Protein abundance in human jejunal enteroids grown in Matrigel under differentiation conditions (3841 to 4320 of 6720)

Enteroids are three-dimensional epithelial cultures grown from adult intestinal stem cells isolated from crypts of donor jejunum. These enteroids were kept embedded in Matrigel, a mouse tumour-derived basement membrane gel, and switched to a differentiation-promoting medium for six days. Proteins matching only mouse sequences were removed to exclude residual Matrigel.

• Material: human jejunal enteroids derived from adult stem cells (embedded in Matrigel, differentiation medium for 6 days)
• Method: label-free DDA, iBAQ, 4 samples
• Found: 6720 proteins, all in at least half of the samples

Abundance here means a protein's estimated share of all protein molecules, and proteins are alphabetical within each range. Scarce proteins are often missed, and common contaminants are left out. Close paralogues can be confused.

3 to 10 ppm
• ABR – Active breakpoint cluster region-related protein
• ACAD11 – Acyl-CoA dehydrogenase family member 11
• ACOT2 – Acyl-coenzyme A thioesterase 2, mitochondrial
• ACOX3 – Peroxisomal acyl-coenzyme A oxidase 3
• ADGRE5 – Adhesion G protein-coupled receptor E5
• ADO – 2-aminoethanethiol dioxygenase
• AGPAT5 – 1-acyl-sn-glycerol-3-phosphate acyltransferase epsilon
• AIF1L – Allograft inflammatory factor 1-like
• AJUBA – LIM domain-containing protein ajuba
• AKAP1 – A-kinase anchor protein 1, mitochondrial
• AKAP8 – A-kinase anchor protein 8
• ALDH3B1 – Aldehyde dehydrogenase family 3 member B1
• ALDH6A1 – Methylmalonate-semialdehyde/malonate-semialdehyde dehydrogenase [acylating], mitochondrial
• ALG12 – Dol-P-Man:Man(7)GlcNAc(2)-PP-Dol alpha-1,6-mannosyltransferase
• ALG2 – Alpha-1,3/1,6-mannosyltransferase ALG2
• ALG6 – Dolichyl pyrophosphate Man9GlcNAc2 alpha-1,3-glucosyltransferase
• ALG9 – Alpha-1,2-mannosyltransferase ALG9
• ALKBH4 – Alpha-ketoglutarate-dependent dioxygenase alkB homolog 4
• ANKMY2 – Ankyrin repeat and MYND domain-containing protein 2
• Ankrd28 – Serine/threonine-protein phosphatase 6 regulatory ankyrin repeat subunit A
• AP5S1 – AP-5 complex subunit sigma-1
• APOBEC3B – DNA dC->dU-editing enzyme APOBEC-3B
• ARFGEF1 – Brefeldin A-inhibited guanine nucleotide-exchange protein 1
• ARFGEF2 – Brefeldin A-inhibited guanine nucleotide-exchange protein 2
• ARID1A – AT-rich interactive domain-containing protein 1A
• ARRDC1 – Arrestin domain-containing protein 1
• ASCC3 – Activating signal cointegrator 1 complex subunit 3
• ATG101 – Autophagy-related protein 101
• ATG16L1 – Autophagy-related protein 16-1
• Atp1a4 – Sodium/potassium-transporting ATPase subunit alpha-4
• ATP6V1D – V-type proton ATPase subunit D
• ATXN2 – Ataxin-2
• AZGP1 – Zinc-alpha-2-glycoprotein
• BABAM1 – BRISC and BRCA1-A complex member 1
• BACE2 – Beta-secretase 2
• BAG5 – BAG family molecular chaperone regulator 5
• BCL3 – B-cell lymphoma 3 protein
• BGN – Biglycan
• BIN3 – Bridging integrator 3
• BMS1 – Ribosome biogenesis protein BMS1 homolog
• BRD2 – Bromodomain-containing protein 2
• C17orf75 – Protein Njmu-R1
• C1GALT1 – Glycoprotein-N-acetylgalactosamine 3-beta-galactosyltransferase 1
• C1orf50 – Uncharacterized protein C1orf50
• C6orf132 – Uncharacterized protein C6orf132
• CARNMT1 – Carnosine N-methyltransferase
• CASP9 – Caspase-9
• Cbx1 – Chromobox protein homolog 1
• CCDC86 – Coiled-coil domain-containing protein 86
• CCDC9 – Coiled-coil domain-containing protein 9
• CD74 – HLA class II histocompatibility antigen gamma chain
• CDA – Cytidine deaminase
• CDCA7 – Cell division cycle-associated protein 7
• CDHR5 – Cadherin-related family member 5
• CDK11B/CDK11A – Cyclin-dependent kinase 11B
• Cdk5 – Cyclin-dependent kinase 5
• CDK7 – Cyclin-dependent kinase 7
• CDKN1A – Cyclin-dependent kinase inhibitor 1
• CDKN1C – Cyclin-dependent kinase inhibitor 1C
• CEBPZ – CCAAT/enhancer-binding protein zeta
• CEPT1 – Choline/ethanolaminephosphotransferase 1
• CERT1 – Ceramide transfer protein
• CFL2 – Cofilin-2
• CHMP1B – Charged multivesicular body protein 1b
• CHMP2B – Charged multivesicular body protein 2b
• CHMP4C – Charged multivesicular body protein 4c
• CHUK – Inhibitor of nuclear factor kappa-B kinase subunit alpha
• CIAO3 – Cytosolic iron-sulfur assembly component 3
• Cks1b – Cyclin-dependent kinases regulatory subunit 1
• CLASP1 – CLIP-associating protein 1
• CLC – Galectin-10
• CLDND1 – Claudin domain-containing protein 1
• CLN5 – Bis(monoacylglycero)phosphate synthase CLN5
• CLPTM1L – Lipid scramblase CLPTM1L
• CLYBL – Citramalyl-CoA lyase, mitochondrial
• CNNM4 – Metal transporter CNNM4
• COG7 – Conserved oligomeric Golgi complex subunit 7
• COL17A1 – Collagen alpha-1(XVII) chain
• COMMD10 – COMM domain-containing protein 10
• COMMD6 – COMM domain-containing protein 6
• COMMD7 – COMM domain-containing protein 7
• COMMD8 – COMM domain-containing protein 8
• COPS7B – COP9 signalosome complex subunit 7b
• COX17 – Cytochrome c oxidase copper chaperone
• CRELD1 – Protein disulfide isomerase CRELD1
• CRLF3 – Cytokine receptor-like factor 3
• CRYBG2 – Beta/gamma crystallin domain-containing protein 2
• Csnk1e – Casein kinase I isoform epsilon
• CTBS – Di-N-acetylchitobiase
• CTDNEP1 – CTD nuclear envelope phosphatase 1
• CTDP1 – RNA polymerase II subunit A C-terminal domain phosphatase
• CUSTOS – Protein CUSTOS
• Cyfip2 – Cytoplasmic FMR1-interacting protein 2
• DBT – Lipoamide acyltransferase component of branched-chain alpha-keto acid dehydrogenase complex, mitochondrial
• DCAKD – Dephospho-CoA kinase domain-containing protein
• DDX20 – Probable ATP-dependent RNA helicase DDX20
• DDX28 – Probable ATP-dependent RNA helicase DDX28
• DDX50 – ATP-dependent RNA helicase DDX50
• DDX51 – ATP-dependent RNA helicase DDX51
• DDX52 – Probable ATP-dependent RNA helicase DDX52
• DDX56 – Probable ATP-dependent RNA helicase DDX56
• DENND10/DENND10P1 – DENN domain-containing protein 10
• DGLUCY – D-glutamate cyclase, mitochondrial
• DHFR – Dihydrofolate reductase
• DHRS3 – Short-chain dehydrogenase/reductase 3
• DHX36 – ATP-dependent DNA/RNA helicase DHX36
• DIP2B – Disco-interacting protein 2 homolog B
• DMAC2L – ATP synthase subunit s, mitochondrial
• DNASE1 – Deoxyribonuclease-1
• DOCK5 – Dedicator of cytokinesis protein 5
• DOLK – Dolichol kinase
• DPY19L1 – Protein C-mannosyl-transferase DPY19L1
• ECHDC3 – Enoyl-CoA hydratase domain-containing protein 3, mitochondrial
• EDEM3 – ER degradation-enhancing alpha-mannosidase-like protein 3
• EEFSEC – Selenocysteine-specific elongation factor
• EI24 – Etoposide-induced protein 2.4 homolog
• EIPR1 – EARP and GARP complex-interacting protein 1
• ELP4 – Elongator complex protein 4
• ELP6 – Elongator complex protein 6
• EML3 – Echinoderm microtubule-associated protein-like 3
• EPB41L1 – Band 4.1-like protein 1
• EPDR1 – Mammalian ependymin-related protein 1
• Ephb2 – Ephrin type-B receptor 2
• EPN3 – Epsin-3
• ERAP2 – Endoplasmic reticulum aminopeptidase 2
• ERLEC1 – Endoplasmic reticulum lectin 1
• ESRP2 – Epithelial splicing regulatory protein 2
• EXOC5 – Exocyst complex component 5
• EXOC6 – Exocyst complex component 6
• F3 – Tissue factor
• FAM114A2 – Protein FAM114A2
• FAM177A1 – Protein FAM177A1
• FAM89A – Protein FAM89A
• FARS2 – Phenylalanine--tRNA ligase, mitochondrial
• FASTKD2 – FAST kinase domain-containing protein 2, mitochondrial
• FAT1 – Protocadherin Fat 1
• FBXL6 – F-box/LRR-repeat protein 6
• FBXO3 – F-box only protein 3
• FERMT1 – Fermitin family homolog 1
• FIBP – Acidic fibroblast growth factor intracellular-binding protein
• FOSL2 – Fos-related antigen 2
• FPGS – Folylpolyglutamate synthase, mitochondrial
• FTSJ3 – pre-rRNA 2'-O-ribose RNA methyltransferase FTSJ3
• FYTTD1 – UAP56-interacting factor
• GALNS – N-acetylgalactosamine-6-sulfatase
• GALNT5 – Polypeptide N-acetylgalactosaminyltransferase 5
• GAN – Gigaxonin
• GEMIN6 – Gem-associated protein 6
• GEMIN8 – Gem-associated protein 8
• GET1 – Guided entry of tail-anchored proteins factor 1
• GFER – FAD-linked sulfhydryl oxidase ALR
• GGT7 – Glutathione hydrolase 7
• GIGYF2 – GRB10-interacting GYF protein 2
• GJB1 – Gap junction beta-1 protein
• GNAI1 – Guanine nucleotide-binding protein G(i) subunit alpha-1
• Golga7 – Golgin subfamily A member 7
• GOLGB1 – Golgin subfamily B member 1
• GOLIM4 – Golgi integral membrane protein 4
• GOPC – Golgi-associated PDZ and coiled-coil motif-containing protein
• GPC1 – Glypican-1
• GSKIP – GSK3B-interacting protein
• GTF3C2 – General transcription factor 3C polypeptide 2
• GTF3C4 – General transcription factor 3C polypeptide 4
• H2ac20/Hist2h2aa1 – Histone H2A type 2-C
• HABP4 – Intracellular hyaluronan-binding protein 4
• HACL1 – 2-hydroxyacyl-CoA lyase 1
• HAUS5 – HAUS augmin-like complex subunit 5
• HDAC6 – Protein deacetylase HDAC6
• HEPH – Hephaestin
• HERC4 – Probable E3 ubiquitin-protein ligase HERC4
• HLCS – Biotin--protein ligase
• HNF4A – Hepatocyte nuclear factor 4-alpha
• HNMT – Histamine N-methyltransferase
• HNRNPLL – Heterogeneous nuclear ribonucleoprotein L-like
• Hs2st1 – Heparan sulfate 2-O-sulfotransferase 1
• HSDL1 – Inactive hydroxysteroid dehydrogenase-like protein 1
• HSF1 – Heat shock factor protein 1
• IFRD2 – Interferon-related developmental regulator 2
• IL1RN – Interleukin-1 receptor antagonist protein
• IMPACT – Protein IMPACT
• INTS1 – Integrator complex subunit 1
• INTS7 – Integrator complex subunit 7
• ISCU – Iron-sulfur cluster assembly enzyme ISCU
• ITCH – E3 ubiquitin-protein ligase Itchy homolog
• ITM2C – Integral membrane protein 2C
• JMJD6 – Bifunctional arginine demethylase and lysyl-hydroxylase JMJD6
• KCNK1 – Potassium channel subfamily K member 1
• KDF1 – Keratinocyte differentiation factor 1
• KDM3B – Lysine-specific demethylase 3B
• KHNYN – Protein KHNYN
• KIAA1671 – Uncharacterized protein KIAA1671
• KIF1C – Kinesin-like protein KIF1C
• KLC2 – Kinesin light chain 2
• KNG1 – Kininogen-1
• KPNA1 – Importin subunit alpha-5
• KYAT1 – Kynurenine--oxoglutarate transaminase 1
• LAMA3 – Laminin subunit alpha-3
• LAMB1 – Laminin subunit beta-1
• LCMT1 – Leucine carboxyl methyltransferase 1
• LIG1 – DNA ligase 1
• LIMD1 – LIM domain-containing protein 1
• LMCD1 – LIM and cysteine-rich domains protein 1
• LOXL4 – Lysyl oxidase homolog 4
• LRP10 – Low-density lipoprotein receptor-related protein 10
• LRRC41 – Leucine-rich repeat-containing protein 41
• LRRC58 – Leucine-rich repeat-containing protein 58
• LRRC8A – Volume-regulated anion channel subunit LRRC8A
• LYAR – Cell growth-regulating nucleolar protein
• LYPLAL1 – Lysophospholipase-like protein 1
• MAGED2 – Melanoma-associated antigen D2
• MAK16 – Protein MAK16 homolog
• MAP7 – Ensconsin
• MAPK9 – Mitogen-activated protein kinase 9
• MARK2 – Serine/threonine-protein kinase MARK2
• MBLAC2 – Acyl-coenzyme A thioesterase MBLAC2
• MEAF6 – Chromatin modification-related protein MEAF6
• MED22 – Mediator of RNA polymerase II transcription subunit 22
• MED23 – Mediator of RNA polymerase II transcription subunit 23
• Med8 – Mediator of RNA polymerase II transcription subunit 8
• MFSD1 – Lysosomal dipeptide transporter MFSD1
• MFSD6 – Major facilitator superfamily domain-containing protein 6
• MGAT5 – Alpha-1,6-mannosylglycoprotein 6-beta-N-acetylglucosaminyltransferase A
• MGME1 – Mitochondrial genome maintenance exonuclease 1
• MIA3 – Transport and Golgi organization protein 1 homolog
• MICU1 – Calcium uptake protein 1, mitochondrial
• MINPP1 – Multiple inositol polyphosphate phosphatase 1
• MLST8 – Target of rapamycin complex subunit LST8
• MOB3A – MOB kinase activator 3A
• MON2 – Protein MON2 homolog
• MORF4L1 – Mortality factor 4-like protein 1
• MPHOSPH6 – M-phase phosphoprotein 6
• MPO – Myeloperoxidase
• MPRIP – Myosin phosphatase Rho-interacting protein
• MRGBP – MRG/MORF4L-binding protein
• MROH1 – Maestro heat-like repeat-containing protein family member 1
• MROH6 – Maestro heat-like repeat-containing protein family member 6
• MRPL3 – Large ribosomal subunit protein uL3m
• MRPL54 – Large ribosomal subunit protein mL54
• MRPS28 – Small ribosomal subunit protein bS1m
• MSLN – Mesothelin
• MSRB2 – Methionine-R-sulfoxide reductase B2, mitochondrial
• MT-ND4 – NADH-ubiquinone oxidoreductase chain 4
• MTA1 – Metastasis-associated protein MTA1
• MTIF2 – Translation initiation factor IF-2, mitochondrial
• MTIF3 – Translation initiation factor IF-3, mitochondrial
• MTM1 – Myotubularin
• MTMR14 – Phosphatidylinositol-3,5-bisphosphate 3-phosphatase MTMR14
• MTOR – Serine/threonine-protein kinase mTOR
• MYH11 – Myosin-11
• NAT1 – Arylamine N-acetyltransferase 1
• NCAPG – Condensin complex subunit 3
• NCAPH – Condensin complex subunit 2
• NCOR1 – Nuclear receptor corepressor 1
• NDUFAF7 – Protein arginine methyltransferase NDUFAF7, mitochondrial
• NECTIN1 – Nectin-1
• NEDD4L – E3 ubiquitin-protein ligase NEDD4-like
• NEK7 – Serine/threonine-protein kinase Nek7
• NEMF – Ribosome quality control complex subunit NEMF
• Nfyc – Nuclear transcription factor Y subunit gamma
• NHERF2 – Na(+)/H(+) exchange regulatory cofactor NHE-RF2
• NIP7 – 60S ribosome subunit biogenesis protein NIP7 homolog
• NMI – N-myc-interactor
• NMRAL1 – NmrA-like family domain-containing protein 1
• NOL10 – Nucleolar protein 10
• NOL4L – Nucleolar protein 4-like
• NOP14 – Nucleolar protein 14
• NSMCE3 – Non-structural maintenance of chromosomes element 3 homolog
• NSMCE4A – Non-structural maintenance of chromosomes element 4 homolog A
• NSUN4 – 5-cytosine rRNA methyltransferase NSUN4
• NT5C3A – Cytosolic 5'-nucleotidase 3A
• NUB1 – NEDD8 ultimate buster 1
• NUDT1 – Oxidized purine nucleoside triphosphate hydrolase
• NUDT18 – 8-oxo-dGDP phosphatase NUDT18
• NUFIP2 – FMR1-interacting protein NUFIP2
• NUMB – Protein numb homolog
• NUP50 – Nuclear pore complex protein Nup50
• NUP58 – Nucleoporin p58/p45
• ORC4 – Origin recognition complex subunit 4
• OSBPL1A – Oxysterol-binding protein-related protein 1
• OSBPL8 – Oxysterol-binding protein-related protein 8
• OSBPL9 – Oxysterol-binding protein-related protein 9
• OSGEPL1 – tRNA N6-adenosine threonylcarbamoyltransferase, mitochondrial
• OTUB2 – Ubiquitin thioesterase OTUB2
• PAPSS2 – Bifunctional 3'-phosphoadenosine 5'-phosphosulfate synthase 2
• PARD6B – Partitioning defective 6 homolog beta
• PARL – Presenilin-associated rhomboid-like protein, mitochondrial
• PARN – Poly(A)-specific ribonuclease PARN
• PDE6D – Retinal rod rhodopsin-sensitive cGMP 3',5'-cyclic phosphodiesterase subunit delta
• PEA15 – Astrocytic phosphoprotein PEA-15
• PEX10 – Peroxisome biogenesis factor 10
• PGM5 – Phosphoglucomutase-like protein 5
• PGS1 – CDP-diacylglycerol--glycerol-3-phosphate 3-phosphatidyltransferase, mitochondrial
• PHKB – Phosphorylase b kinase regulatory subunit beta
• PI4K2A – Phosphatidylinositol 4-kinase type 2-alpha
• PI4KA – Phosphatidylinositol 4-kinase alpha
• PIK3R4 – Phosphoinositide 3-kinase regulatory subunit 4
• PIP4K2A – Phosphatidylinositol 5-phosphate 4-kinase type-2 alpha
• Pip4p2 – Type 2 phosphatidylinositol 4,5-bisphosphate 4-phosphatase
• Pnck – Calcium/calmodulin-dependent protein kinase type 1B
• POGLUT3 – Protein O-glucosyltransferase 3
• POGZ – Pogo transposable element with ZNF domain
• POP1 – Ribonucleases P/MRP protein subunit POP1
• POP7 – Ribonuclease P protein subunit p20
• PPFIA1 – Liprin-alpha-1
• PPIL1 – Peptidyl-prolyl cis-trans isomerase-like 1
• PPP1R3G – Protein phosphatase 1 regulatory subunit 3G
• PPP2R1B – Serine/threonine-protein phosphatase 2A 65 kDa regulatory subunit A beta isoform
• PPP4R3A – Serine/threonine-protein phosphatase 4 regulatory subunit 3A
• PRCC – Proline-rich protein PRCC
• PRKCD – Protein kinase C delta type
• PRKD2 – Serine/threonine-protein kinase D2
• PRMT7 – Protein arginine N-methyltransferase 7
• PRPF38B – Pre-mRNA-splicing factor 38B
• PRR15L – Proline-rich protein 15-like protein
• PRXL2B – Prostamide/prostaglandin F synthase
• PTDSS2 – Phosphatidylserine synthase 2
• PTPN12 – Tyrosine-protein phosphatase non-receptor type 12
• PUM3 – Pumilio homolog 3
• PWP1 – Periodic tryptophan protein 1 homolog
• PXMP4 – Peroxisomal membrane protein 4
• RABL3 – Rab-like protein 3
• RACGAP1 – Rac GTPase-activating protein 1
• RAD50 – DNA repair protein RAD50
• RAF1 – RAF proto-oncogene serine/threonine-protein kinase
• RALGAPB – Ral GTPase-activating protein subunit beta
• RANBP10 – Ran-binding protein 10
• RAP2C – Ras-related protein Rap-2c
• RASAL3 – RAS protein activator like-3
• RBM15 – RNA-binding protein 15
• RBM26 – RNA-binding protein 26
• RCL1 – RNA 3'-terminal phosphate cyclase-like protein
• RCOR1 – REST corepressor 1
• REEP3 – Receptor expression-enhancing protein 3
• REEP4 – Receptor expression-enhancing protein 4
• REXO2 – Oligoribonuclease, mitochondrial
• RFK – Riboflavin kinase
• RHOT1 – Mitochondrial Rho GTPase 1
• RHOT2 – Mitochondrial Rho GTPase 2
• RIPK1 – Receptor-interacting serine/threonine-protein kinase 1
• RMI2 – RecQ-mediated genome instability protein 2
• RNF31 – E3 ubiquitin-protein ligase RNF31
• RNMT – mRNA cap guanine-N(7) methyltransferase
• RP2 – Protein XRP2
• RPAP3 – RNA polymerase II-associated protein 3
• RPP21 – Ribonuclease P protein subunit p21
• RPP25 – Ribonuclease P protein subunit p25
• RPUSD3 – Mitochondrial mRNA pseudouridine synthase RPUSD3
• Rras2 – Ras-related protein R-Ras2
• RRP7A – Ribosomal RNA-processing protein 7 homolog A
• RRP8 – Ribosomal RNA-processing protein 8
• RSL24D1 – Probable ribosome biogenesis protein RLP24
• RSPO1 – R-spondin-1
• RSRC2 – Arginine/serine-rich coiled-coil protein 2
• RUNX1 – Runt-related transcription factor 1
• SAMD1 – Sterile alpha motif domain-containing protein 1
• SAP130 – Histone deacetylase complex subunit SAP130
• SCAF4 – SR-related and CTD-associated factor 4
• SCAMP4 – Secretory carrier-associated membrane protein 4
• SCARB1 – Scavenger receptor class B member 1
• SDSL – Serine dehydratase-like
• SEC11C – Signal peptidase complex catalytic subunit SEC11C
• SEC62 – Translocation protein SEC62
• SEH1L – Nucleoporin SEH1
• SENP3 – Sentrin-specific protease 3
• SEPHS2 – Selenide, water dikinase 2
• SEPTIN8 – Septin-8
• SERINC1 – Serine incorporator 1
• Sez6l2 – Seizure 6-like protein 2
• SFXN5 – Sideroflexin-5
• SHOC2 – Leucine-rich repeat protein SHOC-2
• SHTN1 – Shootin-1
• SLC18B1 – MFS-type transporter SLC18B1
• SLC25A12 – Electrogenic aspartate/glutamate antiporter SLC25A12, mitochondrial
• Slc25a36 – Solute carrier family 25 member 36
• SLC29A1 – Equilibrative nucleoside transporter 1
• SLC30A5 – Proton-coupled zinc antiporter SLC30A5
• Slc30a6 – Zinc transporter 6
• SLCO4A1 – Solute carrier organic anion transporter family member 4A1
• SLTM – SAFB-like transcription modulator
• SMAP2 – Stromal membrane-associated protein 2
• SMC2 – Structural maintenance of chromosomes protein 2
• Smndc1 – Survival of motor neuron-related-splicing factor 30
• SORBS3 – Vinexin
• SP1 – Transcription factor Sp1
• SPATA20 – Spermatogenesis-associated protein 20
• SPG7 – Mitochondrial inner membrane m-AAA protease component paraplegin
• SPPL2B – Signal peptide peptidase-like 2B
• Ssbp2/Ssbp3 – Single-stranded DNA-binding protein 2
• STAM2 – Signal transducing adapter molecule 2
• Stard3nl – STARD3 N-terminal-like protein
• STARD4 – StAR-related lipid transfer protein 4
• STEAP3 – Metalloreductase STEAP3
• STX10 – Syntaxin-10
• STX4 – Syntaxin-4
• SUOX – Sulfite oxidase, mitochondrial
• Supt4h1b/Supt4h1a – Transcription elongation factor SPT4-B
• SUPT6H – Transcription elongation factor SPT6
• SUPV3L1 – ATP-dependent RNA helicase SUPV3L1, mitochondrial
• SYF2 – Pre-mRNA-splicing factor SYF2
• SYMPK – Symplekin
• SYNE2 – Nesprin-2
• TAF4 – Transcription initiation factor TFIID subunit 4
• TBC1D24 – TBC1 domain family member 24
• TBC1D5 – TBC1 domain family member 5
• TBCE – Tubulin-specific chaperone E
• TCAF1 – TRPM8 channel-associated factor 1
• TEFM – Transcription elongation factor, mitochondrial
• TEP1 – Telomerase protein component 1
• TERF2IP – Telomeric repeat-binding factor 2-interacting protein 1
• TFB1M – Dimethyladenosine transferase 1, mitochondrial
• TFB2M – Dimethyladenosine transferase 2, mitochondrial
• THOC2 – THO complex subunit 2
• TIMM21 – Mitochondrial import inner membrane translocase subunit Tim21
• TJAP1 – Tight junction-associated protein 1
• Tle3 – Transducin-like enhancer protein 3
• TMEM115 – Transmembrane protein 115
• TMEM141 – Transmembrane protein 141
• TMEM184C – Transmembrane protein 184C
• TMEM38B – Trimeric intracellular cation channel type B
• TMEM53 – Transmembrane protein 53
• TMEM63B – Mechanosensitive cation channel TMEM63B
• TMEM87B – Transmembrane protein 87B
• TMF1 – TATA element modulatory factor
• TMPPE – Transmembrane protein with metallophosphoesterase domain
• TMX4 – Thioredoxin-related transmembrane protein 4
• TNFRSF10C – Tumor necrosis factor receptor superfamily member 10C
• TNFRSF6B – Tumor necrosis factor receptor superfamily member 6B
• Tomm40l – Mitochondrial import receptor subunit TOM40B
• TOR1A – Torsin-1A
• TPRG1L – Tumor protein p63-regulated gene 1-like protein
• TPRKB – EKC/KEOPS complex subunit TPRKB
• TRAPPC2/TRAPPC2B – Trafficking protein particle complex subunit 2
• TRIM11 – E3 ubiquitin-protein ligase TRIM11
• TRIM23 – E3 ubiquitin-protein ligase TRIM23
• TRIM65 – E3 ubiquitin-protein ligase TRIM65
• TSKU – Tsukushi
• TSSC4 – U5 small nuclear ribonucleoprotein TSSC4
• TTC9 – Tetratricopeptide repeat protein 9A
• Tubb2a – Tubulin beta-2A chain
• Tusc3 – Dolichyl-diphosphooligosaccharide--protein glycosyltransferase subunit TUSC3
• TVP23B/TVP23C – Golgi apparatus membrane protein TVP23 homolog B
• TXNDC9 – Thioredoxin domain-containing protein 9
• TXNRD2 – Thioredoxin reductase 2, mitochondrial
• UAP1 – UDP-N-acetylhexosamine pyrophosphorylase
• UBAC1 – Ubiquitin-associated domain-containing protein 1
• UBE2C – Ubiquitin-conjugating enzyme E2 C
• UBE2L6 – Ubiquitin/ISG15-conjugating enzyme E2 L6
• UBLCP1 – Ubiquitin-like domain-containing CTD phosphatase 1
• USP15 – Ubiquitin carboxyl-terminal hydrolase 15
• USP19 – Ubiquitin carboxyl-terminal hydrolase 19
• USP24 – Ubiquitin carboxyl-terminal hydrolase 24
• USP4 – Ubiquitin carboxyl-terminal hydrolase 4
• UTP14A – U3 small nucleolar RNA-associated protein 14 homolog A
• UTP15 – U3 small nucleolar RNA-associated protein 15 homolog
• UTP18 – U3 small nucleolar RNA-associated protein 18 homolog
• UXT – Protein UXT
• VIRMA – Protein virilizer homolog
• VMA21 – Vacuolar ATPase assembly integral membrane protein VMA21
• VPS13C – Intermembrane lipid transfer protein VPS13C
• Vps26b – Vacuolar protein sorting-associated protein 26B
• VPS33A – Vacuolar protein sorting-associated protein 33A
• VPS35L – VPS35 endosomal protein-sorting factor-like
• VPS37A – Vacuolar protein sorting-associated protein 37A
• WDR45B – WD repeat domain phosphoinositide-interacting protein 3
• WDR46 – WD repeat-containing protein 46
• WDR6 – tRNA (34-2'-O)-methyltransferase regulator WDR6
• WDR75 – WD repeat-containing protein 75
• Wnt3a – Protein Wnt-3a
• XPO4 – Exportin-4
• Ypel5 – Protein yippee-like 5
• YTHDC2 – 3'-5' RNA helicase YTHDC2
• YY1 – Transcriptional repressor protein YY1
• ZC3H14 – Zinc finger CCCH domain-containing protein 14
• ZC3HC1 – Zinc finger C3HC-type protein 1
• ZDHHC3 – Palmitoyltransferase ZDHHC3
• ZFAND2B – AN1-type zinc finger protein 2B
• ZFP91 – E3 ubiquitin-protein ligase ZFP91
• ZNG1A/ZNG1B/ZNG1E/… – Zinc-regulated GTPase metalloprotein activator 1A
• ZPR1 – Zinc finger protein ZPR1
• ZZEF1 – Zinc finger ZZ-type and EF-hand domain-containing protein 1